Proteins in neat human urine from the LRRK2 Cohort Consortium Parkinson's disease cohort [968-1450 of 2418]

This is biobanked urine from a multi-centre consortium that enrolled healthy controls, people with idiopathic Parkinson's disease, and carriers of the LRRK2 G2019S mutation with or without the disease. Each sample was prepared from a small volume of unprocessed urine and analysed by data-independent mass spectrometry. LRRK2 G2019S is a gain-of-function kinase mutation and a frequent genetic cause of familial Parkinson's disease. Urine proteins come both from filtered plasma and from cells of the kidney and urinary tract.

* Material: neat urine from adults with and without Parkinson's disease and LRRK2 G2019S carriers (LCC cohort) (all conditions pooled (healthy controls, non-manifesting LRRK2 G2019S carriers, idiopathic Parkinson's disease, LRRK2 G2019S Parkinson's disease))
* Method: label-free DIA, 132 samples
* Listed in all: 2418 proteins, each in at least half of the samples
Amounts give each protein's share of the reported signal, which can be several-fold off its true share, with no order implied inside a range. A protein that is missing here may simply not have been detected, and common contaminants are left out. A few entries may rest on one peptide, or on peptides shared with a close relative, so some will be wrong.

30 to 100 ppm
* ABCB1, ATP-dependent translocase ABCB1
* ADGRG2, Adhesion G-protein coupled receptor G2
* ADH5, Alcohol dehydrogenase class-3
* ALDH1L1, Cytosolic 10-formyltetrahydrofolate dehydrogenase
* ANG, Angiogenin
* ANXA6, Annexin A6
* ATP6V1A, V-type proton ATPase catalytic subunit A
* BASP1, Brain acid soluble protein 1
* BBOX1, Gamma-butyrobetaine dioxygenase
* BID, BH3-interacting domain death agonist
* BTNL3, Butyrophilin-like protein 3
* C1S, Complement C1s subcomponent
* CADM3, Cell adhesion molecule 3
* CAPN7, Calpain-7
* CAT, Catalase
* CD209, CD209 antigen
* CDH15, Cadherin-15
* CEACAM5, Cell adhesion molecule CEACAM5
* CEACAM6, Cell adhesion molecule CEACAM6
* CHODL, Chondrolectin
* CLSTN3, Calsyntenin-3
* DDR2, Discoidin domain-containing receptor 2
* DDT, D-dopachrome decarboxylase
* DNPH1, 5-hydroxymethyl-dUMP N-hydrolase
* EPS8L2, Epidermal growth factor receptor kinase substrate 8-like protein 2
* ESD, S-formylglutathione hydrolase
* F11, Coagulation factor XI
* FCGR3B, Low affinity immunoglobulin gamma Fc region receptor III-B
* FGFR1, Fibroblast growth factor receptor 1
* FKBP1A, Peptidyl-prolyl cis-trans isomerase FKBP1A
* FLRT2, Leucine-rich repeat transmembrane protein FLRT2
* FOLR3, Folate receptor gamma
* FURIN, Furin
* GLO1, Lactoylglutathione lyase
* GNG7, Guanine nucleotide-binding protein G(I)/G(S)/G(O) subunit gamma-7
* GUSB, Beta-glucuronidase
* HYAL1, Hyaluronidase-1
* IGHV3-49, Immunoglobulin heavy variable 3-49
* IGKV6-21, Immunoglobulin kappa variable 6-21
* IGLV1-44, Immunoglobulin lambda variable 1-44
* IGLV10-54, Immunoglobulin lambda variable 10-54
* IGLV6-57, Immunoglobulin lambda variable 6-57
* IL13RA1, Interleukin-13 receptor subunit alpha-1
* IL1R2, Interleukin-1 receptor type 2
* IL1RAP, Interleukin-1 receptor accessory protein
* IL2RA, Interleukin-2 receptor subunit alpha
* ITFG1, T-cell immunomodulatory protein
* ITIH2, Inter-alpha-trypsin inhibitor heavy chain H2
* KIAA0319L, Dyslexia-associated protein KIAA0319-like protein
* KLC4, Kinesin light chain 4
* KLK13, Kallikrein-13
* LASP1, LIM and SH3 domain protein 1
* LCP1, Plastin-2
* LRRC15, Leucine-rich repeat-containing protein 15
* LRRC25, Leucine-rich repeat-containing protein 25
* LTBP1, Latent-transforming growth factor beta-binding protein 1
* MEGF9, Multiple epidermal growth factor-like domains protein 9
* MGP, Matrix Gla protein
* MIA2, Melanoma inhibitory activity protein 2
* MXRA5, Matrix-remodeling-associated protein 5
* MYL6, Myosin light polypeptide 6
* NCAN, Neurocan core protein
* NID2, Nidogen-2
* NPNT, Nephronectin
* NQO2, Ribosyldihydronicotinamide dehydrogenase [quinone]
* OAF, Out at first protein homolog
* OLR1, Oxidized low-density lipoprotein receptor 1
* PCBD1, Pterin-4-alpha-carbinolamine dehydratase
* PCDHA11, Protocadherin alpha-11
* PDGFRA, Platelet-derived growth factor receptor alpha
* PGAM1, Phosphoglycerate mutase 1
* PI4KA, Phosphatidylinositol 4-kinase alpha
* PODXL2, Podocalyxin-like protein 2
* PPT2, Lysosomal thioesterase PPT2
* PROM2, Prominin-2
* PTK7, Inactive tyrosine-protein kinase 7
* PTPRK, Receptor-type tyrosine-protein phosphatase kappa
* PZP, Pregnancy zone protein
* RAB7A, Ras-related protein Rab-7a
* RAD23B, UV excision repair protein RAD23 homolog B
* RHOA, Transforming protein RhoA
* RNF13, E3 ubiquitin-protein ligase RNF13
* RPL3L, Ribosomal protein uL3-like
* SCN3B, Sodium channel regulatory subunit beta-3
* SERPINI1, Neuroserpin
* SFN, 14-3-3 protein sigma
* SMIM24, Small integral membrane protein 24
* SORL1, Sortilin-related receptor
* SPATA7, Spermatogenesis-associated protein 7
* SUMO3, Small ubiquitin-related modifier 3
* TALDO1, Transaldolase
* THBS2, Thrombospondin-2
* TICAM2/TMED7, TIR domain-containing adapter molecule 2
* TIMP1, Metalloproteinase inhibitor 1
* TKFC, Triokinase/FMN cyclase
* TMEM106A, Transmembrane protein 106A
* TNFSF13B, Tumor necrosis factor ligand superfamily member 13B
* TRAPPC9, Trafficking protein particle complex subunit 9
* TRHDE, Thyrotropin-releasing hormone-degrading ectoenzyme
* TSG101, Tumor susceptibility gene 101 protein
* TXNDC17, Thioredoxin domain-containing protein 17
* URM1, Ubiquitin-related modifier 1
* VAT1, Synaptic vesicle membrane protein VAT-1 homolog
* VCAN, Versican core protein
* VNN1, Pantetheinase
* VPS4A, Vacuolar protein sorting-associated protein 4A
* VWF, von Willebrand factor
* WDR1, WD repeat-containing protein 1
* XRCC5, X-ray repair cross-complementing protein 5

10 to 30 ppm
* ABI3BP, Target of Nesh-SH3
* ACO1, Cytoplasmic aconitate hydratase
* ACTN1, Alpha-actinin-1
* ACTR2, Actin-related protein 2
* ACTR3, Actin-related protein 3
* ACVR1, Activin receptor type-1
* ACY3, N-acyl-aromatic-L-amino acid amidohydrolase (carboxylate-forming)
* ADAM8, Disintegrin and metalloproteinase domain-containing protein 8
* ADAM9, Disintegrin and metalloproteinase domain-containing protein 9
* ADRM1, Proteasomal ubiquitin receptor ADRM1
* AGER, Advanced glycosylation end product-specific receptor
* AIF1L, Allograft inflammatory factor 1-like
* AKAP12, A-kinase anchor protein 12
* AKR7A3, Aldo-keto reductase family 7 member A3
* ALAD, Delta-aminolevulinic acid dehydratase
* ALDH1A3, Retinaldehyde dehydrogenase 3
* ALPL, Alkaline phosphatase, tissue-nonspecific isozyme
* ANXA3, Annexin A3
* ANXA8/ANXA8L1, Annexin A8
* APEH, Acylamino-acid-releasing enzyme
* APLP1, Amyloid beta precursor like protein 1
* APLP2, Amyloid beta precursor like protein 2
* APOC1, Apolipoprotein C-I
* ARHGDIA, Rho GDP-dissociation inhibitor 1
* ARPC3, Actin-related protein 2/3 complex subunit 3
* ARPC4, Actin-related protein 2/3 complex subunit 4
* ARSB, Arylsulfatase B
* ATP11A, Phospholipid-transporting ATPase IH
* ATP6V1B1, V-type proton ATPase subunit B, kidney isoform
* ATP6V1G1, V-type proton ATPase subunit G 1
* B3GNT2, N-acetyllactosaminide beta-1,3-N-acetylglucosaminyltransferase 2
* BIN1, Myc box-dependent-interacting protein 1
* BLMH, Bleomycin hydrolase
* BLVRB, Flavin reductase (NADPH)
* BPNT2, Golgi-resident adenosine 3',5'-bisphosphate 3'-phosphatase
* BST2, Bone marrow stromal antigen 2
* BTLA, B- and T-lymphocyte attenuator
* C16orf89, UPF0764 protein C16orf89
* C4BPB, C4b-binding protein beta chain
* C8B, Complement component C8 beta chain
* CA4, Carbonic anhydrase 4
* CAB39L, Calcium-binding protein 39-like
* CACNA2D1, Voltage-dependent calcium channel subunit alpha-2/delta-1
* CALU, Calumenin
* CANX, Calnexin
* CAP1, Adenylyl cyclase-associated protein 1
* CAPG, Macrophage-capping protein
* CAPN1, Calpain-1 catalytic subunit
* CAPZA1, F-actin-capping protein subunit alpha-1
* CAPZA2, F-actin-capping protein subunit alpha-2
* CAPZB, F-actin-capping protein subunit beta
* CAST, Calpastatin
* CCN1, CCN family member 1
* CD151, CD151 antigen
* CD163, Scavenger receptor cysteine-rich type 1 protein M130
* CD163L1, Scavenger receptor cysteine-rich type 1 protein M160
* CD300LF, CMRF35-like molecule 1
* CD81, CD81 antigen
* CDH17, Cadherin-17
* CDH19, Cadherin-19
* CDH22, Cadherin-22
* CDH5, Cadherin-5
* CEACAM7, Cell adhesion molecule CEACAM7
* CFHR2, Complement factor H-related protein 2
* CGA, Glycoprotein hormones alpha chain
* CHGB, Secretogranin-1
* CHMP1A, Charged multivesicular body protein 1a
* CHMP2A, Charged multivesicular body protein 2a
* CHMP6, Charged multivesicular body protein 6
* CLIC4, Chloride intracellular channel protein 4
* CLTRN, Collectrin
* CNNM3, Metal transporter CNNM3
* CNP, 2',3'-cyclic-nucleotide 3'-phosphodiesterase
* COL17A1, Collagen alpha-1(XVII) chain
* COL7A1, Collagen alpha-1(VII) chain
* COPB2, Coatomer subunit beta'
* COX6B1, Cytochrome c oxidase subunit 6B1
* CPNE3, Copine-3
* CR1, Complement receptor type 1
* CRABP2, Cellular retinoic acid-binding protein 2
* CRB2, Protein crumbs homolog 2
* CREB3L2, Cyclic AMP-responsive element-binding protein 3-like protein 2
* CRIM1, Cysteine-rich motor neuron 1 protein
* CRK, Adapter molecule crk
* CRTAC1, Cartilage acidic protein 1
* CRYM, Ketimine reductase mu-crystallin
* CRYZ, Quinone oxidoreductase
* CSF1R, Macrophage colony-stimulating factor 1 receptor
* CTSO, Cathepsin O
* CXCL14, C-X-C motif chemokine 14
* CYCS, Cytochrome c
* CYSTM1, Cysteine-rich and transmembrane domain-containing protein 1
* DDI2, Protein DDI1 homolog 2
* DPH3, Diphthamide biosynthesis protein 3
* DPYS, Dihydropyrimidinase
* DSG2, Desmoglein-2
* DSG3, Desmoglein-3
* DYNC2H1, Cytoplasmic dynein 2 heavy chain 1
* DYNLL1, Dynein light chain 1, cytoplasmic
* DYNLL2, Dynein light chain 2, cytoplasmic
* EEF2, Elongation factor 2
* EFNA4, Ephrin-A4
* EFNA5, Ephrin-A5
* EHD3, EH domain-containing protein 3
* EHD4, EH domain-containing protein 4
* EIF5A, Eukaryotic translation initiation factor 5A-1
* ELFN1, Protein ELFN1
* EPHA10, Ephrin type-A receptor 10
* EPHA2, Ephrin type-A receptor 2
* EPHA4, Ephrin type-A receptor 4
* EPS8, Epidermal growth factor receptor kinase substrate 8
* ERP44, Endoplasmic reticulum resident protein 44
* FAH, Fumarylacetoacetase
* FAM133B, Protein FAM133B
* FAM25A/FAM25C/FAM25G, Protein FAM25A
* FAT4, Protocadherin Fat 4
* FCER2, Low affinity immunoglobulin epsilon Fc receptor
* FCGR2A, Low affinity immunoglobulin gamma Fc region receptor II-a
* FGFBP2, Fibroblast growth factor-binding protein 2
* FGFR4, Fibroblast growth factor receptor 4
* FOLR2, Folate receptor beta
* FREM2, FRAS1-related extracellular matrix protein 2
* FRZB, Secreted frizzled-related protein 3
* FSTL3, Follistatin-related protein 3
* FTCD, Formimidoyltransferase-cyclodeaminase
* FZD1, Frizzled-1
* GALC, Galactocerebrosidase
* GALM, Galactose mutarotase
* GANAB, Neutral alpha-glucosidase AB
* GATM, Glycine amidinotransferase, mitochondrial
* GBA1, Lysosomal acid glucosylceramidase
* GDF15, Growth/differentiation factor 15
* GHR, Growth hormone receptor
* GINM1, Glycoprotein integral membrane protein 1
* GLOD4, Glyoxalase domain-containing protein 4
* GLUL, Glutamine synthetase
* GNA11, Guanine nucleotide-binding protein subunit alpha-11
* GNAI1, Guanine nucleotide-binding protein G(i) subunit alpha-1
* GNAI3, Guanine nucleotide-binding protein G(i) subunit alpha-3
* GNAQ, Guanine nucleotide-binding protein G(q) subunit alpha
* GNAS, Guanine nucleotide-binding protein G(s) subunit alpha isoforms short
* GNPDA1, Glucosamine-6-phosphate deaminase 1
* GPKOW, G-patch domain and KOW motifs-containing protein
* GSR, Glutathione reductase, mitochondrial
* GSS, Glutathione synthetase
* GSTM1, Glutathione S-transferase Mu 1
* GSTM3, Glutathione S-transferase Mu 3
* H1-3, Histone H1.3
* H1-5, Histone H1.5
* HAGH, Hydroxyacylglutathione hydrolase, mitochondrial
* HEBP2, Heme-binding protein 2
* HGD, Homogentisate 1,2-dioxygenase
* HINT1, Adenosine 5'-monophosphoramidase HINT1
* HLA-A, HLA class I histocompatibility antigen, A alpha chain
* HMGB2, High mobility group protein B2
* HMGN2, Non-histone chromosomal protein HMG-17
* HPGD, 15-hydroxyprostaglandin dehydrogenase [NAD(+)]
* HS6ST1, Heparan-sulfate 6-O-sulfotransferase 1
* HS6ST2, Heparan-sulfate 6-O-sulfotransferase 2
* HSPA9, Stress-70 protein, mitochondrial
* HTRA1, Serine protease HTRA1
* ICAM3, Intercellular adhesion molecule 3
* IGF2R, Cation-independent mannose-6-phosphate receptor
* IGFBP1, Insulin-like growth factor-binding protein 1
* IGFBP4, Insulin-like growth factor-binding protein 4
* IGHV3-13, Immunoglobulin heavy variable 3-13
* IGHV3-15, Immunoglobulin heavy variable 3-15
* IGHV3-64D, Immunoglobulin heavy variable 3-64D
* IGHV4-28, Immunoglobulin heavy variable 4-28
* IGLON5, IgLON family member 5
* IGLV4-60, Immunoglobulin lambda variable 4-60
* IGLV9-49, Immunoglobulin lambda variable 9-49
* IGSF11, Immunoglobulin superfamily member 11
* IL6R, Interleukin-6 receptor subunit alpha
* IMPA2, Inositol monophosphatase 2
* IRF2, Interferon regulatory factor 2
* ITGA7, Integrin alpha-7
* ITIH5, Inter-alpha-trypsin inhibitor heavy chain H5
* ITLN1, Intelectin-1
* KAZALD1, Kazal-type serine protease inhibitor domain-containing protein 1
* KBTBD11, Kelch repeat and BTB domain-containing protein 11
* KCNE5, Potassium voltage-gated channel subfamily E regulatory beta subunit 5
* KIF12, Kinesin-like protein KIF12
* KIR2DS2, Killer cell immunoglobulin-like receptor 2DS2
* KIT, Mast/stem cell growth factor receptor Kit
* KLK11, Kallikrein-11
* KRT8, Keratin, type II cytoskeletal 8
* LAIR2, Leukocyte-associated immunoglobulin-like receptor 2
* LAMA3, Laminin subunit alpha-3
* LAMB1, Laminin subunit beta-1
* LIPA, Lysosomal acid lipase/cholesteryl ester hydrolase
* LMNA, Prelamin-A/C
* LPP, Lipoma-preferred partner
* LRRN4, Leucine-rich repeat neuronal protein 4
* LTBP3, Latent-transforming growth factor beta-binding protein 3
* LYPD1, Ly6/PLAUR domain-containing protein 1
* LYPD6B, Ly6/PLAUR domain-containing protein 6B
* LYPLA1, Acyl-protein thioesterase 1
* MAL2, Protein MAL2
* MAN1C1, Mannosyl-oligosaccharide 1,2-alpha-mannosidase IC
* MAN2A1, Alpha-mannosidase 2
* MAN2B1, Lysosomal alpha-mannosidase
* MAN2C1, Alpha-mannosidase 2C1
* MAPK13, Mitogen-activated protein kinase 13
* MARCKS, Myristoylated alanine-rich C-kinase substrate
* MARS1, Methionine--tRNA ligase, cytoplasmic
* MASP1, Mannan-binding lectin serine protease 1
* MCMBP, Mini-chromosome maintenance complex-binding protein
* MDK, Midkine
* MERTK, Tyrosine-protein kinase Mer
* MGAT5, Alpha-1,6-mannosylglycoprotein 6-beta-N-acetylglucosaminyltransferase A
* MINPP1, Multiple inositol polyphosphate phosphatase 1
* MMP24OS, Protein MMP24OS
* MRC2, C-type mannose receptor 2
* MROH2B, Maestro heat-like repeat-containing protein family member 2B
* MSMB, Beta-microseminoprotein
* MST1, Hepatocyte growth factor-like protein
* MT1F, Metallothionein-1F
* MTPN, Myotrophin
* MUC5B, Mucin-5B
* MUC6, Mucin-6
* MYH9, Myosin-9
* MYL12B/MYL12A, Myosin regulatory light chain 12B
* MZB1, Marginal zone B- and B1-cell-specific protein
* NAAA, N-acylethanolamine-hydrolyzing acid amidase
* NAP1L4, Nucleosome assembly protein 1-like 4
* NAPRT, Nicotinate phosphoribosyltransferase
* NCKAP1, Nck-associated protein 1
* NCR3LG1, Natural cytotoxicity triggering receptor 3 ligand 1
* NDRG2, Protein NDRG2
* NMB, Neuromedin-B
* NME2, Nucleoside diphosphate kinase B
* NPR3, Atrial natriuretic peptide receptor 3
* NPTN, Neuroplastin
* NT5C, 5'(3')-deoxyribonucleotidase, cytosolic type
* NUDT1, Oxidized purine nucleoside triphosphate hydrolase
* OCC1, Overexpressed in colon carcinoma 1 protein
* OGFOD3, 2-oxoglutarate and iron-dependent oxygenase domain-containing protein 3
* OGN, Mimecan
* OIT3, Oncoprotein-induced transcript 3 protein
* OMD, Osteomodulin
* OSBP, Oxysterol-binding protein 1
* P0DOX3, Immunoglobulin delta heavy chain
* P4HB, Protein disulfide-isomerase
* PALS1, Protein PALS1
* PAPLN, Papilin
* PBLD, Phenazine biosynthesis-like domain-containing protein
* PCBP1, Poly(rC)-binding protein 1
* PCBP2, Poly(rC)-binding protein 2
* PCDHB13, Protocadherin beta-13
* PCK1, Phosphoenolpyruvate carboxykinase, cytosolic [GTP]
* PDIA3, Protein disulfide-isomerase A3
* PDXK, Pyridoxal kinase
* PFN2, Profilin-2
* PGC, Gastricsin
* PGD, 6-phosphogluconate dehydrogenase, decarboxylating
* PLS3, Plastin-3
* PLSCR1, Phospholipid scramblase 1
* PLXDC1, Plexin domain-containing protein 1
* PLXND1, Plexin-D1
* PNP, Purine nucleoside phosphorylase
* PPIC, Peptidyl-prolyl cis-trans isomerase C
* PPP2CB/PPP2CA, Serine/threonine-protein phosphatase 2A catalytic subunit beta isoform
* PRH1, Salivary acidic proline-rich phosphoprotein 1/2
* PRKCSH, Glucosidase 2 subunit beta
* PRTN3, Myeloblastin
* PSMA1, Proteasome subunit alpha type-1
* PSMA4, Proteasome subunit alpha type-4
* PSMA5, Proteasome subunit alpha type-5
* PSMA7, Proteasome subunit alpha type-7
* PSMB6, Proteasome subunit beta type-6
* PSMC2, 26S proteasome regulatory subunit 7
* PSMD8, 26S proteasome non-ATPase regulatory subunit 8
* PSME1, Proteasome activator complex subunit 1
* PTER, N-acetyltaurine hydrolase
* PTGES3, Prostaglandin E synthase 3
* PTPRF, Receptor-type tyrosine-protein phosphatase F
* PTPRM, Receptor-type tyrosine-protein phosphatase mu
* PVALB, Parvalbumin alpha
* PXDN, Peroxidasin homolog
* QDPR, Dihydropteridine reductase
* RAB10, Ras-related protein Rab-10
* RAB11FIP1, Rab11 family-interacting protein 1
* RAB14, Ras-related protein Rab-14
* RAB1B, Ras-related protein Rab-1B
* RAB5B, Ras-related protein Rab-5B
* RAB8A, Ras-related protein Rab-8A
* RALB, Ras-related protein Ral-B
* RARRES1, Retinoic acid receptor responder protein 1
* RNASE3, Eosinophil cationic protein
* RNASE7, Ribonuclease 7
* RPL29, Large ribosomal subunit protein eL29
* RPLP2, Large ribosomal subunit protein P2
* RPS3, Small ribosomal subunit protein uS3
* RRAS, Ras-related protein R-Ras
* RTN4R, Reticulon-4 receptor
* S100A13, Protein S100-A13
* S100A14, Protein S100-A14
* S100A4, Protein S100-A4
* SAMM50, Sorting and assembly machinery component 50 homolog
* SCARB2, Lysosome membrane protein 2
* SCGB1D2, Secretoglobin family 1D member 2
* SCUBE1, Signal peptide, CUB and EGF-like domain-containing protein 1
* SDCBP2, Syntenin-2
* SEMA5A, Semaphorin-5A
* SERPINB13, Serpin B13
* SERPINB6, Serpin B6
* SEZ6L, Seizure 6-like protein
* SGCA, Alpha-sarcoglycan
* SH3BGRL, Adapter SH3BGRL
* SHISA2, Protein shisa-2 homolog
* SIRPB2, Signal-regulatory protein beta-2
* SLAMF1, Signaling lymphocytic activation molecule
* SLC10A3, P3 protein
* SLC15A1, Solute carrier family 15 member 1
* SLC36A2, Proton-coupled amino acid transporter 2
* SLC38A10, Solute carrier family 38 member 10
* SLC39A5, Zinc transporter ZIP5
* SLC3A1, Amino acid transporter heavy chain SLC3A1
* SLC44A2, Choline transporter-like protein 2
* SLC5A2, Sodium/glucose cotransporter 2
* SLC6A19, Sodium-dependent neutral amino acid transporter B(0)AT1
* SLIT1, Slit homolog 1 protein
* SMPDL3A, Cyclic GMP-AMP phosphodiesterase SMPDL3A
* SMPDL3B, Acid sphingomyelinase-like phosphodiesterase 3b
* SORCS2, VPS10 domain-containing receptor SorCS2
* SPOCK1, Testican-1
* SPOCK2, Testican-2
* SPPL2A, Signal peptide peptidase-like 2A
* SSC5D, Soluble scavenger receptor cysteine-rich domain-containing protein SSC5D
* ST13, Hsc70-interacting protein
* ST6GAL1, Beta-galactoside alpha-2,6-sialyltransferase 1
* STAB1, Stabilin-1
* STC1, Stanniocalcin-1
* STX7, Syntaxin-7
* TACSTD2, Tumor-associated calcium signal transducer 2
* TAGLN2, Transgelin-2
* TBC1D10B, TBC1 domain family member 10B
* TBCA, Tubulin-specific chaperone A
* TCN2, Transcobalamin-2
* TDRD7, Tudor domain-containing protein 7
* TGM4, Protein-glutamine gamma-glutamyltransferase 4
* TKT, Transketolase
* TMED1, Transmembrane emp24 domain-containing protein 1
* TMEM51, Transmembrane protein 51
* TNFRSF1A, Tumor necrosis factor receptor superfamily member 1A
* TNR, Tenascin-R
* TOLLIP, Toll-interacting protein
* TPM3, Tropomyosin alpha-3 chain
* TPM4, Tropomyosin alpha-4 chain
* TPST2, Protein-tyrosine sulfotransferase 2
* TSPAN6, Tetraspanin-6
* TSPAN8, Tetraspanin-8
* TSTD1, Thiosulfate:glutathione sulfurtransferase
* TUBB, Tubulin beta chain
* TUBB4B, Tubulin beta-4B chain
* UBA1, Ubiquitin-like modifier-activating enzyme 1
* UBE2N, Ubiquitin-conjugating enzyme E2 N
* UBE2V1, Ubiquitin-conjugating enzyme E2 variant 1
* UNC80, Protein unc-80 homolog
* UPK2, Uroplakin-2
* VAC14, Protein VAC14 homolog
* VCL, Vinculin
* VCP, Transitional endoplasmic reticulum ATPase
* VDAC2, Non-selective voltage-gated ion channel VDAC2
* VPS28, Vacuolar protein sorting-associated protein 28 homolog
* VPS37D, Vacuolar protein sorting-associated protein 37D
* VSIG10L, V-set and immunoglobulin domain-containing protein 10-like
* VSIG2, V-set and immunoglobulin domain-containing protein 2
* VWA1, von Willebrand factor A domain-containing protein 1
* WFDC1, WAP four-disulfide core domain protein 1
* XPNPEP1, Xaa-Pro aminopeptidase 1
* YWHAG, 14-3-3 protein gamma
* YWHAQ, 14-3-3 protein theta